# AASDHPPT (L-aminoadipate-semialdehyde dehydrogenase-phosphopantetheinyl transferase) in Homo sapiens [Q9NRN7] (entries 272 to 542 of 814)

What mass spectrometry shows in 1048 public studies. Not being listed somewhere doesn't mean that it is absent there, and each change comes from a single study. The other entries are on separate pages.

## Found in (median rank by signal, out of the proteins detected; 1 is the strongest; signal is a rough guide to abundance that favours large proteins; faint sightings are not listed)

HUVEC-CS cells [rank 1900 of 5900 (1 study)]
naive T cells [rank 1800 of 5400 (1 study)]
LGG275 astrocytoma cells [rank 1800 of 5300 (1 study)]
PC-3 cells [rank 1900 of 5800 (10 studies, middle half 1700 to 2000)]
H441 cells [rank 2200 of 7700 (2 studies, 2100 to 2400)]
LNCaP AI cells [rank 2100 of 6700 (1 study)]
THP-1 cells [rank 1900 of 5500 (14 studies, middle half 1800 to 2300)]
H1688 cells [rank 1200 of 2200 (1 study)]
OCI-Ly1 cells [rank 2300 of 7900 (1 study)]
MCF10A cells [rank 1700 of 4500 (8 studies, middle half 1300 to 1900)]
HBEC3-KT cells [rank 1700 of 4600 (1 study)]
iPSC-derived neural stem cells (Homo sapiens with Dengue virus) [rank 980 of 1500 (1 study)]
T24 cells [rank 1700 of 4400 (4 studies, 1500 to 2000)]
MOLT-4 cells [rank 1900 of 5600 (2 studies)]
vertebra [rank 1900 of 5700 (1 study)]
Caco-2 cells (Homo sapiens with Severe acute respiratory syndrome coronavirus 2) [rank 1800 of 5100 (4 studies, 1300 to 2500)]
NIH:OVCAR-3 cells [rank 1800 of 4900 (1 study)]
HaCaT cells (Homo sapiens with Human alphaherpesvirus 1) [rank 1900 of 5800 (1 study)]
MEL202 R625G-DEG cells [rank 2300 of 7900 (1 study)]
DU145 cells [rank 2000 of 6200 (2 studies, 1300 to 2800)]
skin tumor [rank 2100 of 6500 (1 study)]
ovarian clear cell carcinoma cells [rank 2000 of 6100 (1 study)]
UPMD2 cells [rank 1500 of 3200 (1 study)]
LX-2 cells [rank 2200 of 7300 (2 studies, 2100 to 2300)]
HepG2 cells [rank 2100 of 6400 (18 studies, middle half 1700 to 2600)]
skeletal muscle [rank 1600 of 3600 (6 studies, 1400 to 2300)]
SCC61 cells [rank 1500 of 3300 (1 study)]
NALM-6 cells [rank 2400 of 8100 (1 study)]
brain [rank 1800 of 4900 (4 studies, 1300 to 2000)]
skin organoid epidermis [rank 2200 of 7100 (1 study)]
MDA-MB-231 cells [rank 1800 of 4900 (31 studies, middle half 1600 to 2400)]
hematopoietic stem cells [rank 1600 of 3500 (1 study)]
bronchial epithelial cells (Homo sapiens with Severe acute respiratory syndrome-related coronavirus) [rank 1900 of 5400 (1 study)]
DKFZ-BT40 cells [rank 2000 of 5600 (1 study)]
iPSC-derived microglia [rank 2200 of 6700 (2 studies, 2000 to 2300)]
RPE1 cells [rank 1600 of 3800 (4 studies, 1200 to 2400)]
ABC-1 cells [rank 1500 of 3300 (1 study)]
U-87 MG cells [rank 2400 of 7900 (2 studies, 2300 to 2400)]
HEL cells [rank 2000 of 5500 (1 study)]
NB4 cells [rank 1900 of 4900 (2 studies, 1700 to 2000)]
lung [rank 2600 of 9800 (2 studies, 2500 to 2800)]
HUVEC [rank 2200 of 6500 (5 studies, 1600 to 3700)]
U251 cells [rank 2000 of 5400 (3 studies, 1300 to 2500)]
A431 cells [rank 2400 of 7900 (3 studies, 2300 to 4400)]
bronchial epithelial cells (Homo sapiens with Severe acute respiratory syndrome coronavirus 2) [rank 2000 of 5400 (1 study)]
HD-MB03 cells [rank 1800 of 4300 (2 studies, 1400 to 2200)]
HEK293T cells (Homo sapiens with Severe acute respiratory syndrome coronavirus 2) [rank 2000 of 5200 (1 study)]
iPS cells [rank 1700 of 3800 (4 studies, 1400 to 2900)]
pluripotent stem cells [rank 2000 of 5600 (1 study)]
A549 cells (Homo sapiens with Influenza B virus) [rank 2000 of 5300 (1 study)]
22Rv1 cells [rank 1900 of 5100 (9 studies, middle half 1600 to 2600)]
patient-derived tumoroids [rank 2200 of 6600 (1 study)]
VCaP cells [rank 2200 of 6300 (2 studies, 1100 to 3200)]
NT2-D1 cells [rank 1900 of 4800 (1 study)]
cardiac endothelial cells [rank 2500 of 8400 (1 study)]
MM.1S cells [rank 2100 of 5600 (8 studies, middle half 1800 to 2500)]
cancer-associated fibroblasts [rank 2200 of 6700 (2 studies, 2200 to 2300)]
WPMY-1 cells [rank 1500 of 3100 (1 study)]
iPSC-derived cardiomyocyte differentiation culture [rank 1800 of 4400 (1 study)]
luminal progenitor cells [rank 2100 of 5800 (1 study)]
SU-DIPGXIII cells [rank 1400 of 2600 (1 study)]
parietal cortex [rank 1700 of 3700 (1 study)]
RPTEC/TERT1 cells [rank 1600 of 3300 (2 studies)]
iPSC-derived retinal pigment epithelium [rank 2400 of 7600 (1 study)]
prefrontal cortex [rank 2000 of 5100 (2 studies, 890 to 3100)]
mesangial cells [rank 2300 of 6800 (1 study)]
BJ-5ta cells [rank 2200 of 6400 (1 study)]
kidney tubular epithelial cells [rank 2700 of 9200 (1 study)]
stem cell-derived cerebral organoids [rank 2100 of 5600 (1 study)]
NCI-H929 cells [rank 2600 of 8500 (1 study)]
tumor pericytes [rank 2100 of 5600 (1 study)]
bladder cancer cell lines [rank 1900 of 4900 (1 study)]
memory T cells [rank 2100 of 5500 (1 study)]
Ewing sarcoma xenograft tumors (Homo sapiens with Mus musculus) [rank 2100 of 5600 (1 study)]
trophoblast stem cells [rank 2000 of 5200 (2 studies, 1400 to 2700)]
N/TERT keratinocytes [rank 1900 of 4700 (1 study)]
HMC3 cells [rank 2500 of 8100 (2 studies, 1500 to 3600)]
melanoma [rank 2400 of 7300 (3 studies, 1300 to 3200)]
HFFF-TERT fibroblasts (Homo sapiens with human cytomegalovirus) [rank 2200 of 5800 (1 study)]
PNT1A cells [rank 2100 of 5300 (1 study)]
NCI-H660 cells [rank 2800 of 9500 (1 study)]
placenta barrier model [rank 2400 of 7000 (1 study)]
HCT116 cells [rank 2200 of 5800 (27 studies, middle half 1800 to 2800)]
iPSC-derived midbrain progenitor cells [rank 2300 of 6700 (1 study)]
blood outgrowth endothelial cells [rank 2600 of 8300 (1 study)]
iPSC-derived macrophages [rank 2100 of 5300 (3 studies, 1900 to 2800)]
A-498 cells [rank 2500 of 7400 (1 study)]
liver endothelial cells [rank 2600 of 8400 (1 study)]
heart left ventricle [rank 2100 of 5500 (3 studies, 2000 to 2400)]
brain microvascular endothelial cells [rank 2100 of 5100 (4 studies, 1600 to 2500)]
exocrine pancreas [rank 2200 of 5800 (2 studies, 1700 to 2700)]
premotor cortex [rank 1800 of 3700 (1 study)]
dermal lymphatic endothelial cells [rank 2000 of 4600 (1 study)]
Caki-1 cells [rank 1500 of 2800 (2 studies, 1200 to 1800)]
BxPC-3 cells [rank 1700 of 3300 (3 studies, 1400 to 1800)]
ReN-derived astrocytes [rank 1400 of 2300 (1 study)]
NCI-H1650 cells [rank 1700 of 3300 (1 study)]
ML-2 cells [rank 2200 of 5800 (1 study)]
hCMEC/D3 cells [rank 2200 of 5500 (2 studies, 1500 to 2800)]
OKF6/TERT1 cells [rank 1900 of 4100 (1 study)]
microglia [rank 2500 of 7200 (1 study)]
HPAF-II cells [rank 2000 of 4900 (1 study)]
LM2 cells [rank 2500 of 7400 (1 study)]
bone marrow plasma cells [rank 2100 of 4900 (2 studies, 640 to 3500)]
skull [rank 1900 of 4200 (2 studies, 1600 to 2200)]
MDA-MB-435 cells [rank 1300 of 2000 (1 study)]
Ishikawa cells [rank 2100 of 5400 (2 studies, 1400 to 2800)]
NCI-H838 cells [rank 1600 of 3100 (1 study)]
embryonic stem cells [rank 2500 of 7200 (5 studies, 2300 to 2900)]
SK-BR-3 cells [rank 2200 of 5600 (1 study)]
HCCLM3 cells [rank 2300 of 5800 (1 study)]
bronchoalveolar lavage fluid [rank 2000 of 4600 (1 study)]
CD4+CCR6+ T cells [rank 2100 of 5000 (1 study)]
AML cells [rank 2200 of 5700 (3 studies, 1700 to 2400)]
fibroblasts [rank 2400 of 6800 (5 studies, 2100 to 3800)]
type 2 skeletal muscle fibers [rank 1300 of 1900 (1 study)]
epidermis [rank 1500 of 2600 (1 study)]
Capan-2 cells [rank 1800 of 3700 (2 studies, 1400 to 2200)]
HT-1080 cells [rank 2100 of 5000 (5 studies, 1400 to 3300)]
H226 cells [rank 1700 of 3100 (1 study)]
HFFF-TERT fibroblasts (Homo sapiens with Vaccinia virus) [rank 2500 of 6900 (2 studies, 2200 to 2700)]
endothelial colony forming cells [rank 2700 of 8300 (1 study)]
hTERT-BJ-5ta fibroblasts [rank 1400 of 2300 (1 study)]
keratinocytes [rank 1900 of 4100 (6 studies, 1500 to 2500)]
iPSC-derived astrocytes (Homo sapiens with JC polyomavirus) [rank 2600 of 7600 (1 study)]
articular chondrocytes [rank 2600 of 7200 (1 study)]
NCH82 cells [rank 1500 of 2600 (1 study)]
HCT-15 cells [rank 2300 of 5900 (2 studies, 770 to 3900)]
A431/CCKBR cells [rank 1800 of 3500 (1 study)]
KM12C cells [rank 2500 of 6800 (1 study)]
cholangiocytes [rank 2600 of 7500 (1 study)]
pericytes [rank 2400 of 6500 (1 study)]
cervical squamous cell carcinoma cells [rank 2400 of 6300 (1 study)]
adrenal gland [rank 2500 of 6900 (2 studies, 2000 to 3000)]
BT-20 cells [rank 2300 of 6000 (2 studies, 1600 to 3100)]
KM12L4a cells [rank 2300 of 5600 (1 study)]
umbilical vein endothelial cells [rank 2300 of 5600 (4 studies, 1600 to 3300)]
epidermis of skin equivalent [rank 1800 of 3700 (1 study)]
HFFF-TERT fibroblasts [rank 2500 of 6900 (2 studies, 2300 to 2800)]
myoblasts [rank 1600 of 2700 (2 studies, 1200 to 1900)]
HCC1937 cells [rank 1900 of 4100 (1 study)]
SK-MEL-28 cells [rank 3200 of 11000 (1 study)]
OE33 cells [rank 2100 of 4600 (2 studies)]
T cells [rank 1900 of 4000 (5 studies, 120 to 2800)]
coronary artery endothelial cells [rank 2100 of 4800 (2 studies, 1500 to 2700)]
glioblastoma stem cells [rank 1800 of 3400 (1 study)]
pancreatic β-like cell spheroids [rank 1500 of 2400 (1 study)]
colon [rank 2100 of 4800 (3 studies, 1700 to 3300)]
451Lu cells [rank 1900 of 4000 (1 study)]
acute myeloid leukemia cells [rank 2000 of 4300 (1 study)]
MDA-MB-468 cells [rank 2400 of 6200 (4 studies, 1500 to 3000)]
HSB-2 cells [rank 1800 of 3300 (1 study)]
CD8+ T cell clones [rank 1700 of 2800 (1 study)]
KCNR cells [rank 2900 of 8700 (1 study)]
bone marrow stromal stem cells [rank 1900 of 3700 (1 study)]
prostate cancer organoids [rank 2600 of 7100 (1 study)]
SKOV3-IP1 cells [rank 2500 of 6300 (1 study)]
PANC-1 and stellate cell co-culture [rank 1400 of 2000 (1 study)]
THP-1 macrophages (Homo sapiens with Vaccinia virus) [rank 2700 of 7200 (1 study)]
ERα-CALUX cells [rank 2200 of 4700 (1 study)]
BeWo b30 cells [rank 2000 of 4000 (1 study)]
white matter [rank 1900 of 3600 (3 studies, 1600 to 2600)]
SK-MEL-239 cells [rank 2200 of 4700 (1 study)]
low-grade serous ovarian cancer cells [rank 1800 of 3400 (1 study)]
KM12SM cells [rank 2600 of 6700 (1 study)]
aortic endothelial cells [rank 2500 of 6100 (2 studies, 2400 to 2600)]
peripheral blood mononuclear cells [rank 2600 of 6500 (2 studies, 2300 to 2800)]
ECRF24 cells [rank 1800 of 3300 (1 study)]
A1847 cells [rank 2100 of 4400 (1 study)]
A549 cells (Homo sapiens with Human adenovirus C serotype 5) [rank 2400 of 5600 (1 study)]
AML blasts [rank 2400 of 5800 (2 studies, 1900 to 3000)]
myocardium [rank 2500 of 6000 (1 study)]
organotypic epidermis [rank 2600 of 6700 (1 study)]
A549 cells (Homo sapiens with Severe acute respiratory syndrome coronavirus 2) [rank 2000 of 4100 (4 studies, 1300 to 2600)]
SK-N-SH cells [rank 1900 of 3300 (1 study)]
HPAC cells [rank 2500 of 6100 (1 study)]
kidney [rank 2100 of 4200 (4 studies, 1600 to 2700)]
choroid plexus organoids [rank 2600 of 6300 (1 study)]
CD34+ hematopoietic stem/progenitor cells [rank 2700 of 7000 (1 study)]
Panc 10.05 cells [rank 2400 of 5500 (1 study)]
mammary epithelial and breast cancer cell lines [rank 2100 of 4300 (1 study)]
breast tumor [rank 2300 of 4900 (3 studies, 1700 to 3300)]
KGN cells [rank 2100 of 4100 (3 studies, 2000 to 2300)]
H4 neuroglioma cells [rank 1900 of 3500 (1 study)]
AGS cells [rank 2400 of 5300 (3 studies, 2300 to 2400)]
left ventricle [rank 2500 of 5600 (4 studies, 2300 to 3400)]
ACHN cells [rank 1900 of 3400 (1 study)]
activated CD4+ T cells [rank 1900 of 3400 (1 study)]
oral squamous cell carcinoma [rank 2200 of 4600 (1 study)]
induced regulatory T cells [rank 1900 of 3500 (1 study)]
brainstem [rank 2100 of 4000 (1 study)]
pericytes (Homo sapiens with Human immunodeficiency virus 1 with Severe acute respiratory syndrome coronavirus 2) [rank 2700 of 6500 (1 study)]
colon organoids [rank 2900 of 7500 (1 study)]
mesenchymal stem cells [rank 2700 of 6800 (3 studies, 1800 to 3700)]
middle temporal gyrus [rank 1900 of 3200 (1 study)]
osteosarcoma cells [rank 2800 of 7100 (1 study)]
K029A cells [rank 2700 of 6600 (1 study)]
rectal cancer [rank 2100 of 4000 (1 study)]
sensorimotor cortex [rank 1900 of 3200 (1 study)]
head and neck squamous cell carcinoma tumor [rank 3200 of 9200 (1 study)]
melanoma tumor [rank 1800 of 2700 (1 study)]
Hs 578T cells [rank 2500 of 5500 (1 study)]
HFFF-TERT fibroblasts (Homo sapiens with Human betaherpesvirus 5) [rank 2800 of 7000 (2 studies, 2200 to 3500)]
SK-N-SH cells (Homo sapiens with Japanese encephalitis virus) [rank 1900 of 3200 (1 study)]
SK-N-SH cells (Homo sapiens with Severe acute respiratory syndrome coronavirus 2) [rank 2300 of 4600 (1 study)]
LS174T cells [rank 2300 of 4700 (2 studies, 1700 to 2900)]
skin fibroblasts [rank 2400 of 5100 (4 studies, 2100 to 4100)]
SK-N-SH cells (Homo sapiens with West Nile virus) [rank 1900 of 3200 (1 study)]
glioblastoma tumor [rank 1900 of 3100 (1 study)]
skull bone marrow [rank 2200 of 4300 (1 study)]
DKFZ-BT66 cells [rank 2600 of 5700 (1 study)]
UMRC-2 cells [rank 1700 of 2400 (1 study)]
HepAD38 cells [rank 2300 of 4400 (1 study)]
low-grade serous ovarian carcinoma cell lines [rank 2500 of 5500 (1 study)]
colorectal tumor [rank 3100 of 8000 (2 studies, 2700 to 3400)]
foreskin fibroblasts [rank 1900 of 3000 (3 studies, 1700 to 3100)]
MCF-7 cells [rank 2700 of 6400 (18 studies, middle half 2200 to 3000)]
THP-1 macrophages [rank 2500 of 5200 (6 studies, 1500 to 2900)]
HFF-1 cells [rank 2400 of 4700 (4 studies, 1900 to 3000)]
pericytes (Homo sapiens with Severe acute respiratory syndrome coronavirus 2) [rank 2800 of 6500 (1 study)]
Hs 766T cells [rank 1800 of 2700 (1 study)]
myoblasts (Homo sapiens with Zika virus) [rank 2000 of 3300 (1 study)]
primary hepatocytes [rank 2500 of 5400 (2 studies, 2500 to 2600)]
dental pulp stem cells [rank 2300 of 4400 (1 study)]
gastric cancer cell lines [rank 3000 of 7500 (1 study)]
JJN-3 cells [rank 3200 of 8400 (1 study)]
TT cells [rank 3100 of 8100 (1 study)]
right ventricle myocardium [rank 1800 of 2600 (1 study)]
RH36 cells [rank 2300 of 4300 (1 study)]
imBMEP-A cells [rank 2100 of 3500 (1 study)]
HK-2 cells (Homo sapiens with Severe acute respiratory syndrome coronavirus 2) [rank 2300 of 4300 (1 study)]
Calu-3 cells (Homo sapiens with Severe acute respiratory syndrome coronavirus 2) [rank 3100 of 7400 (4 studies, 2500 to 3500)]
SK-HEP-1 cells [rank 2100 of 3600 (1 study)]
2102Ep cells [rank 2000 of 3200 (1 study)]
HFF-1 cells (Homo sapiens with Monkeypox virus) [rank 2000 of 3000 (1 study)]
Huh7 cells [rank 3100 of 7500 (8 studies, middle half 2800 to 3400)]
cerebellum [rank 2200 of 3800 (2 studies, 2100 to 2300)]
thyroid gland [rank 2300 of 4100 (2 studies, 2100 to 2500)]
testis [rank 2200 of 3900 (2 studies, 820 to 3600)]
carotid atherosclerotic plaque [rank 2400 of 4400 (1 study)]
high-grade glioma [rank 2100 of 3500 (2 studies, 1400 to 2800)]
1BR3-hTERT cells [rank 3100 of 7400 (1 study)]
coronary artery smooth muscle cells [rank 2200 of 3600 (2 studies, 2100 to 2200)]
kidney tubules [rank 2500 of 5000 (1 study)]
SW48 cells [rank 2100 of 3400 (1 study)]
Patu-T cells [rank 1900 of 2800 (1 study)]
neutrophils [rank 1900 of 2900 (1 study)]
soleus muscle [rank 2500 of 4700 (2 studies, 1900 to 3000)]
H9 embryonic stem cells [rank 2400 of 4600 (1 study)]
IMR-90 cells [rank 3100 of 7500 (1 study)]
patient-derived glioblastoma cells [rank 2300 of 4100 (1 study)]
jejunal enteroids [rank 3000 of 6700 (1 study)]
pancreatic neuroendocrine neoplasm [rank 3000 of 7000 (1 study)]
AC16 cells [rank 2900 of 6500 (2 studies, 2700 to 3200)]
Huh7 cells (Homo sapiens with Severe acute respiratory syndrome coronavirus 2) [rank 2800 of 5900 (2 studies, 2700 to 2900)]
heart [rank 2400 of 4300 (2 studies, 1900 to 2900)]
cytotrophoblast progenitor cells [rank 2000 of 2900 (1 study)]
embryoid bodies [rank 3100 of 7200 (1 study)]
urothelial tumor cells [rank 2200 of 3700 (1 study)]
olfactory bulb [rank 2000 of 3000 (2 studies, 1700 to 2300)]
CD4+ T cells [rank 3200 of 7700 (3 studies, 1400 to 4400)]
pancreas [rank 2900 of 6200 (3 studies, 2100 to 3400)]
lung microvascular endothelial cells [rank 2500 of 4600 (1 study)]
Flp-In T-REx 293 cells [rank 3400 of 8300 (1 study)]
ovarian tumor [rank 3200 of 7300 (3 studies, 3100 to 3500)]
peripheral blood leukocytes [rank 2400 of 4100 (1 study)]
CD4+ CAR-T cells [rank 2700 of 5100 (1 study)]
MUTZ-3 cells [rank 2400 of 4200 (1 study)]
platelets [rank 2200 of 3500 (3 studies, 1600 to 2600)]
conventional CD4+ T cells [rank 2100 of 3000 (1 study)]
naive pluripotent stem cells [rank 2500 of 4300 (1 study)]